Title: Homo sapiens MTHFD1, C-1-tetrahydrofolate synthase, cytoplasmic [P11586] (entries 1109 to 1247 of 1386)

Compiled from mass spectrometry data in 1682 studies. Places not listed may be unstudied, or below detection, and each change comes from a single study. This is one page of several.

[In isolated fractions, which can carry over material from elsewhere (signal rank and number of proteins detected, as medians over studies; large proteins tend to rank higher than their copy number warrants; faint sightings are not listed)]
HEK293 cells, polysome fractions 9-10 — rank 660 of 2900 (1 study)
breast fibroblasts, extracellular vesicles — rank 530 of 1900 (1 study)
Jurkat cells, nucleus — rank 550 of 1900 (1 study)
frontal cortex, sarkosyl-insoluble fraction — rank 580 of 2100 (1 study)
HCT116 cells, culture medium — rank 620 of 2400 (2 studies, 610 to 630)
IMR-5 cells, plasma membrane — rank 850 of 4500 (1 study)
MM.1S cells, cell surface — rank 680 of 2900 (1 study)
HEK293T cells, mitochondria — rank 690 of 2800 (2 studies, 620 to 760)
BxPC-3 cells, culture medium — rank 660 of 2600 (1 study)
REH cells, cell surface — rank 630 of 2300 (1 study)
NLF cells, plasma membrane — rank 880 of 4300 (1 study)
DOK cells, migrasomes — rank 640 of 2300 (1 study)
NBL-S cells, plasma membrane — rank 950 of 4800 (1 study)
SEM cells, cell surface — rank 670 of 2400 (1 study)
Kelly cells, plasma membrane — rank 820 of 3400 (1 study)
glioblastoma cells, mitochondria-associated membranes — rank 1300 of 7500 (1 study)
amniotic fluid, extracellular vesicles — rank 960 of 4100 (2 studies, 920 to 1000)
neuroblastoma xenograft, plasma membrane — rank 1000 of 4300 (1 study)
brain white matter, myelin — rank 1100 of 4600 (1 study)
SH-SY5Y cells, plasma membrane — rank 1200 of 4600 (1 study)
bronchial epithelial cells, mucus — rank 1100 of 4000 (1 study)
white matter, extracellular vesicles — rank 1000 of 3500 (1 study)
rhabdomyosarcoma cells, membranes — rank 1300 of 4500 (1 study)
HEK293F cells, nucleus — rank 1500 of 5100 (1 study)
NB-EBC1 cells, plasma membrane — rank 1400 of 5000 (1 study)

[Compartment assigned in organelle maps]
ribosome — U2OS cells, SGBS adipocytes, THP-1 cells, CFBE41o- cells

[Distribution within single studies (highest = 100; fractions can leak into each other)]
MCF7 cells 100, LCC2 cells 96, HCC70 cells 86, HCC1937 cells 81, down to HCC1569 cells 52
induced pluripotent stem cells 100, neural progenitor cells 33, cortical neurons 15
hepatocytes 100, Kupffer cells 13, liver sinusoidal endothelial cells 12, hepatic stellate cells 6
KOPN-8 cells cell surface 100, BEL-1 cells cell surface 42, EBV B lymphoblastoid cells cell surface 42, BV-173 cells cell surface 39, down to SUP-B15 cells cell surface 17
KG-1a cells 100, KG-1 cells 81, SD-1 cells 65, Kasumi-1 cells 57, down to PLB-985 cells 29
COR-L24 cells 100, KYSE-270 cells 60, TT cells 36, SU.86.86 cells 34
PL45 cells 100, MIA PaCa-2 cells 53, Hs 766T cells 43, AsPC-1 cells 40
embryonic stem cells 100, 2102Ep cells 55, foreskin fibroblasts 35
lateral ganglionic eminence 100, dorsal subventricular zone 93, medial ganglionic eminence 91, spinal cord 61, down to cerebral cortex 32
PNT2 cells membranes 100, SK-BR-3 cells membranes 94, Caco-2 cells membranes 32
fractions of trophectoderm stem cells: whole 100, extracellular vesicles 86, nanovesicles 38
Jurkat cells 100, HEK293T cells 98, SK-N-AS cells 73, CAL-33 cells 48
adipocytes 100, white adipose tissue 56, stromal vascular fraction 14
U2OS cells 100, HEK293T cells 63, RPE1 cells 63, HCT116 cells 44
PH5CH hepatocytes 100, HLE cells 91, HepG2 cells 79, PLC/PRF/5 cells 76, down to SNU-182 cells 37
NCI-H2030 cells 100, MCF7 cells 91, NCI-H1975 cells 79, SK-MEL-2 cells 60, down to K562 cells 25
SW1990 cells 100, Panc 10.05 cells 67, HPAC cells 46, MIA PaCa-2 cells 44, down to AsPC-1 cells 31
PH5CM-LTb1 cells 100, PH5CH-LTm cells 89, PH5CH cells 66, HLE cells 60, down to SNU-182 cells 24
PANC-1 cells 100, PANC-1 and stellate cell co-culture 82, pancreatic stellate cells 8
CaOV3 cells 100, IGROV1 cells 96, A2780 cells 64, JHOC-5 cells 63, down to KURAMOCHI cells 45
reticulocytes 100, bone marrow reticulocytes 79, red blood cells 22
fractions of neural stem cells: cytosol 100, whole 84, nucleus 22
fractions of HEK293T cells: whole 100, microsomes 79, REEP5-positive ER membrane vesicles 53
fractions of MDA-MB-231 cells: small extracellular vesicles 100, motile vesicles 48, blebbisomes 47, large extracellular vesicles 31

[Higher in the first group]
EBV infection (4 days) vs uninfected, in primary B cells isolated from human peripheral blood and cultured: 1.8× (n=3)
EBV infection (7 days) vs uninfected, in primary B cells isolated from human peripheral blood and cultured: 2.1× (n=3)
EBV infection (14 days) vs uninfected, in primary B cells isolated from human peripheral blood and cultured: 2× (n=3)
EBV infection (28 days) vs uninfected, in primary B cells isolated from human peripheral blood and cultured: 2× (n=3)
7 days storage vs immediate processing, citrate tube, in large extracellular vesicles isolated from blood plasma of healthy adults: 6.7× (n=3)
CHIR99021 vs untreated, in concentrated conditioned medium of human bone marrow-derived multipotent stromal cells cultured in serum-free medium: 1.6× (n=4)
SARS-CoV-2 infection (24 h) vs mock, in human Calu-3 cells: 2× (n=3)
96 h after BCR stimulation vs before stimulation, in primary chronic lymphocytic leukemia B cells from peripheral blood of patients, cultured ex vivo: 1.6× (n=6)
rosiglitazone vs solvent control, in adipocytes differentiated in culture from stromal vascular fraction cells of human subcutaneous adipose tissue: 3.3× (n=7)
STIL vs FOXJ1-negative epithelium, in laser-microdissected epithelial cells from human fallopian tube lesions and high-grade serous carcinoma: 1.6× (n=8)
Httex1 72Q-GFP vs GFP alone, in urea-soluble insoluble fraction of human HEK293 cells transfected with huntingtin exon 1 constructs: 2× (n=3)
MG132 vs DMSO in cysteine-free medium, in human HEK293T cells: 1.5× (n=4)
5 uM alpha-amanitin (24 h) vs DMSO control, in secretome (conditioned medium) of human Huh-7 cells: 1.4× (n=2)
ATG12 knockout vs wild type, in human H9 embryonic stem cell-derived induced neurons at day 20 of differentiation: 1.3× (n=4)
iPSC 201B7 vs parental dermal fibroblasts, in human induced pluripotent stem cells 201B7 vs human dermal fibroblasts HDF1388 in culture: 1.6× (n=3)
JC polyomavirus infection (day 21) vs mock infection, in small extracellular vesicles from the supernatant of human iPSC-derived astrocytes: 1.7× (n=4)
JC polyomavirus infection (day 28) vs mock infection, in small extracellular vesicles from the supernatant of human iPSC-derived astrocytes: 1.9× (n=4)
ATP6V1E1 knockdown vs non-targeting control, in lysosomes isolated by Lyso-IP from human K562 CRISPRi cells (total lysosomal extract): 1.5× (n=3)
day 34 vs day 22 of differentiation, in kidney organoids differentiated from human induced pluripotent stem cells: 1.5× (n=3)
hepatocellular carcinoma vs intrahepatic cholangiocarcinoma on normal liver, in fresh-frozen tumour tissue from patients with liver or bile duct cancers: 5.6× (n=6)
day 120 vs day 40 in hSYN1::dTomato+ neurons, in hSYN1::dTomato-positive cells FACS-sorted from telencephalic organoids grown from human H9 dual reporter stem cells: 1.3× (n=3)
SHP099 vs DMSO, in conditioned medium of human pancreatic stellate cells: 2× (n=3)
cisplatin-induced drug-resistant cells vs parental, in single human PC3 prostate cancer cells: 1.8× (n=72)
signet ring carcinoma cells vs non-cancerous epithelial cells, in laser-microdissected cells from formalin-fixed prostate tissue of a patient with signet ring cell carcinoma: 3.4× (n=3)
blood frozen at -80 °C for 21 days vs fresh, ghosts, in hemoglobin-depleted erythrocyte ghosts from human donor blood: 2.3× (n=3)
blood frozen at -80 °C for 21 days vs fresh, ultracentrifuged vesicles, in erythrocyte membrane vesicles from human donor erythrocytes, purified by ultracentrifugation on a citrate cushion: 10× (n=3)
48 h after enzymatic dissociation vs undissociated monolayer, in human induced pluripotent stem cell-derived retinal pigment epithelium monolayers: 1.3× (n=3)
enlarged cells vs contact-inhibited cells, both in palbociclib for 6 days, in human RPE1 cells arrested in G1 with palbociclib: 1.5× (n=3)
rosiglitazone vs DMSO (8 days), in in vitro differentiated human SGBS adipocytes: 1.6× (n=3)
periprosthetic joint infection vs non-infectious arthroplasty failure, in sonicate fluid from arthroplasty components removed at revision surgery from people: 1.6× (n=24)
hTERT and SV40 T antigen immortalized vs wild type, in human TIG-3 diploid fibroblasts: 1.9× (n=4)
reconditioning with whole blood vs decellularized, in tissue-engineered human veins: 1.7× (n=15)

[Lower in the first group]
TGF-β1 (2 ng/ml, days 7-13) vs untreated, both at day 13, in primary human alveolar type 2 epithelial cells cultured in decellularized human lung slices (newly synthesized proteins): 1.9× (n=4)
ARDS vs healthy control, in sorted CD14++CD16- classical blood monocytes of adults: 1.5× (n=4)
c9+FTLD-TDP vs healthy control, in brain tissue from human donors: 2.6× (n=10)
day 25 vs day 0 of differentiation, in human cerebral organoids derived from stem cells: 1.7× (n=4)
day 43 vs day 0 of differentiation, in human cerebral organoids derived from stem cells: 1.8× (n=4)
day 70 vs day 0 of differentiation, in human cerebral organoids derived from stem cells: 1.8× (n=4)
day 120 vs day 0 of differentiation, in human cerebral organoids derived from stem cells: 1.7× (n=4)
neurons vs neural progenitor cells, in cortical neurons differentiated from human induced pluripotent stem cells vs neural progenitor cells differentiated from human induced pluripotent stem cells: 2.3× (n=6)
cortical organoids (IDMA medium) vs undifferentiated iPSCs, in 10-week cortical organoids differentiated from human induced pluripotent stem cells vs human induced pluripotent stem cells (UCLiOO017-A-1 line): 2.6× (n=3)
cortical organoids (BrainPhys medium) vs undifferentiated iPSCs, in 10-week cortical organoids differentiated from human induced pluripotent stem cells vs human induced pluripotent stem cells (UCLiOO017-A-1 line): 2.7× (n=3)
STM METTL3 inhibitor vs DMSO, in cultured human cells: 1.5× (n=4)
30 days of differentiation vs undifferentiated stem cells, in human neocortex-derived neuroepithelial stem cell cultures: 2.2× (n=3)
60 days of differentiation vs undifferentiated stem cells, in human neocortex-derived neuroepithelial stem cell cultures: 2.3× (n=3)
90 days of differentiation vs undifferentiated stem cells, in human neocortex-derived neuroepithelial stem cell cultures: 1.7× (n=3)
120 days of differentiation vs undifferentiated stem cells, in human neocortex-derived neuroepithelial stem cell cultures: 2.6× (n=2)
3D bioreactor vs 2D plate culture, exomeres, in conditioned medium of human DiFi colorectal cancer cells: 2.8× (n=3)
3D bioreactor vs 2D plate culture, supermeres, in conditioned medium of human DiFi colorectal cancer cells: 5.8× (n=3)
Barrett's esophagus vs normal esophagus, in esophageal biopsies from humans: 2.1× (n=5)
doxycycline-induced EWSR1-FLI1 knockdown vs untreated, in human EW-22 Ewing sarcoma cells with doxycycline-inducible EWSR1-FLI1 shRNA: 1.5× (n=3)
gefitinib-resistant HCC827/GR vs parental HCC827, in human HCC827 lung adenocarcinoma cells: 2.4× (n=3)
ATP5F1B knockout vs wild type, in human HEK293 cells: 1.5× (n=3)
cPDS vs untreated, in human HEK293T cells: 1.5× (n=5)
day 12 of hepatogenic differentiation vs day 0 undifferentiated, in human induced pluripotent stem cells undergoing hepatogenic differentiation: 4.6× (n=4)
day 12 of HC3X differentiation vs day 0 undifferentiated, in human induced pluripotent stem cells undergoing hepatogenic differentiation: 4.2× (n=4)
day 20 of HC3X differentiation vs day 0 undifferentiated, in human induced pluripotent stem cells undergoing hepatogenic differentiation: 5× (n=4)
MG132 (from 2 h after infection) vs no MG132, in vaccinia virus infection at 12 h, in human HFFF-TERT fibroblasts: 1.4× (n=3)
ionizing radiation-induced senescence vs proliferating cells, in human hTERT RPE-1 retinal pigment epithelial cells: 1.7× (n=4)
Inflachromene (5 days) vs untreated, in proliferative early-passage human IMR90 lung fibroblasts: 1.7× (n=3)
induced hepatocytes vs iPSCs, both control, in induced hepatocytes differentiated from human iPSCs in culture vs human induced pluripotent stem cells: 3.7× (n=5)
Ngn2-induced neurons (18 days) vs hiPSCs, in human hiPSC-derived Ngn2-induced neurons vs human hiPSCs: 3.6× (n=2)
day 2 vs day 0 of neuronal differentiation, in H9 human embryonic stem cells differentiating into induced neurons by NGN2 induction: 1.3× (n=2)
day 4 vs day 0 of neuronal differentiation, in H9 human embryonic stem cells differentiating into induced neurons by NGN2 induction: 1.5× (n=2)
day 6 vs day 0 of neuronal differentiation, in H9 human embryonic stem cells differentiating into induced neurons by NGN2 induction: 1.7× (n=2)
day 8 vs day 0 of neuronal differentiation, in H9 human embryonic stem cells differentiating into induced neurons by NGN2 induction: 1.8× (n=2); this study has 2 more such comparisons
9 days of differentiation vs undifferentiated iPSCs, in human iPSC-derived NGN2-induced glial-free excitatory neurons (igNeurons) differentiated from iPSCs: 4.9× (n=3)
day 40 neurons vs undifferentiated iPSCs, in human iPSC-derived NGN2-induced glial-free excitatory neurons (igNeurons) differentiated from iPSCs: 10× (n=3)
day 7 of neuronal induction vs undifferentiated iPSCs, in human iPSC-derived cells carrying doxycycline-inducible NGN2, cultured feeder-free: 1.8× (n=3)
day 14 of neuronal induction vs undifferentiated iPSCs, in human iPSC-derived cells carrying doxycycline-inducible NGN2, cultured feeder-free: 1.8× (n=3)
day 60 vs day 5 of maturation, wild type, in human iPSC-derived cardiomyocytes: 2.9× (n=3)
day 60 vs day 5 of maturation, cTnC D65A mutant, in human iPSC-derived cardiomyocytes: 2.9× (n=3)
iPSC-derived endothelial cells (day 21) vs undifferentiated iPSCs, in human iPSC-derived endothelial cells vs human induced pluripotent stem cells: 2.7× (n=3)
day 17 of differentiation vs day 0, in human induced pluripotent stem cells differentiated into keratinocytes in culture: 2.9× (n=5)
day 7 of neuronal differentiation vs undifferentiated iPSCs, in human KOLF2.1J iPSCs differentiated into neurons in culture: 2.5× (n=5)
day 10 of neuronal differentiation vs undifferentiated iPSCs, in human KOLF2.1J iPSCs differentiated into neurons in culture: 2.8× (n=5)
day 14 of neuronal differentiation vs undifferentiated iPSCs, in human KOLF2.1J iPSCs differentiated into neurons in culture: 3× (n=5)
day 21 of neuronal differentiation vs undifferentiated iPSCs, in human KOLF2.1J iPSCs differentiated into neurons in culture: 3.1× (n=5)
day 28 of neuronal differentiation vs undifferentiated iPSCs, in human KOLF2.1J iPSCs differentiated into neurons in culture: 2.9× (n=5)
day 5 vs day 0 of doxycycline-induced NGN3 differentiation, in human NGN3-inducible iPSC-derived neurons (NGN3m line) differentiated in culture: 1.6× (n=3)
day 5 vs day 3 of doxycycline-induced NGN3 differentiation, in human NGN3-inducible iPSC-derived neurons (NGN3m line) differentiated in culture: 1.5× (n=3)
day 4 of differentiation vs day 0 iPSCs, in human Ff-I01 iPSCs differentiated into hepatocyte-like cells in 2D culture: 1.7× (n=2)
day 7 of differentiation vs day 0 iPSCs, in human Ff-I01 iPSCs differentiated into hepatocyte-like cells in 2D culture: 4.3× (n=3)
day 9 of differentiation vs day 0 iPSCs, in human Ff-I01 iPSCs differentiated into hepatocyte-like cells in 2D culture: 4.6× (n=3)
day 11 of differentiation vs day 0 iPSCs, in human Ff-I01 iPSCs differentiated into hepatocyte-like cells in 2D culture: 5.9× (n=3); this study has 3 more such comparisons
PMA vs untreated, in SNORD127-inactivated cells, in human K562 cells with SNORD127 gene inactivated: 1.5× (n=3)
chromophobe renal cell carcinoma tumour vs adjacent healthy kidney tissue, in adjacent non-tumour kidney tissue from patients with chromophobe renal cell carcinoma: 2.5× (n=10)
hepatocellular carcinoma tumor vs adjacent non-tumor tissue, in liver tissue from patients with hepatocellular carcinoma: 4.4× (n=124)
hepatocellular carcinoma tumor vs matched adjacent non-tumor tissue, in liver tissue of hepatocellular carcinoma patients: 5.9× (n=8)